# Rattus norvegicus Wdr26 – WD repeat-containing protein 26 [F1LTR1]

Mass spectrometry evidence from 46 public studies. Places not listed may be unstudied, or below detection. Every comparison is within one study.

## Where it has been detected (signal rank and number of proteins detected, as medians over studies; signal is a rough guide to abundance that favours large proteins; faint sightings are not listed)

• spermatids: no. 960 of 4200 (1 study)
• spermatocytes: no. 1100 of 4300 (1 study)
• INS-1 832/13 cells: no. 990 of 3200 (1 study)
• primitive heart tube: no. 1900 of 7100 (1 study)
• brain: no. 1900 of 6100 (2 studies, 1100 to 2600)
• R28 cells: no. 1700 of 4200 (1 study)
• heart primordium: no. 2300 of 7200 (1 study)
• lateral septum: no. 1700 of 3800 (1 study)
• oligodendrocyte precursor cells: no. 1700 of 3400 (1 study)
• Sertoli cells: no. 2000 of 4400 (1 study)
• INS-1E cells: no. 3200 of 10000 (1 study)
• thymus: no. 2000 of 3800 (1 study)
• astrocytes: no. 2000 of 3700 (1 study)
• skeletal muscle: no. 1900 of 3400 (1 study)
• hippocampus: no. 2500 of 5600 (5 studies, 2000 to 3600)
• RCS cells: no. 2000 of 3400 (1 study)
• lung: no. 3100 of 7600 (2 studies, 3000 to 3100)
• cultured neuronal cells: no. 2800 of 6300 (1 study)
• bone marrow mesenchymal stromal cells: no. 3100 of 7300 (1 study)
• cardiac fibroblasts: no. 1900 of 2800 (1 study)
• testis: no. 2100 of 3100 (3 studies, 2000 to 2500)
• spinal cord: no. 3000 of 5700 (4 studies, 1600 to 4300)
• INS-1 cells: no. 2700 of 4600 (1 study)
• frontal cortex: no. 3100 of 5800 (2 studies, 2400 to 3700)
• cardiomyocytes: no. 3000 of 5500 (1 study)
• right atrium: no. 3100 of 5700 (1 study)
• left atrium: no. 3100 of 5600 (1 study)
• cortical neurons: no. 2800 of 4700 (1 study)
• left ventricle: no. 3100 of 5400 (1 study)
• atrial cardiomyocytes: no. 2800 of 4400 (1 study)
• medial amygdala: no. 2900 of 4500 (1 study)
• right ventricle: no. 3200 of 5300 (1 study)
• liver: no. 3400 of 5600 (2 studies, 1800 to 4900)
• NR8383 cells: no. 3500 of 6000 (1 study)
• medial prefrontal cortex: no. 3000 of 4500 (1 study)
• neurointermediate lobe of pituitary: no. 4100 of 7400 (2 studies, 3500 to 4700)
• nucleus accumbens: no. 3700 of 5900 (2 studies, 3200 to 4200)
• kidney: no. 4400 of 7300 (3 studies, 3500 to 4700)
• heart: no. 4100 of 6400 (3 studies, 2800 to 4300)

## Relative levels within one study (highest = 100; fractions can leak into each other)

• skeletal muscle 100, testis 86, lung 56, kidney 44
• fractions of INS-1E cells: cytoplasm 100, whole 60, nucleus 39, membranes 32

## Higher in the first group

• 3 days of differentiation vs undifferentiated myoblasts — membrane-enriched fraction of rat L6 myoblast cell line differentiated into myotubes — 1.5× (n=3)
• 7-day myotubes vs undifferentiated myoblasts — membrane-enriched fraction of rat L6 myoblast cell line differentiated into myotubes — 1.6× (n=3)

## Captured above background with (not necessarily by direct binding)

• AKAP2 immunoprecipitation vs control IgG — anti-AKAP2 immunoprecipitations from primary rat cardiac fibroblasts — quantified only in AKAP2 IP (n=3)

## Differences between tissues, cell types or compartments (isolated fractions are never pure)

• membrane fraction vs total lysate — Rattus norvegicus INS-1E cells — 2.3× lower (n=3)
• nucleus vs total lysate — Rattus norvegicus INS-1E cells — 1.6× lower (n=3)
• leg muscle vs kidney — Rattus norvegicus — 2.5× higher (n=4)
• testis vs kidney — Rattus norvegicus — 2× higher (n=4)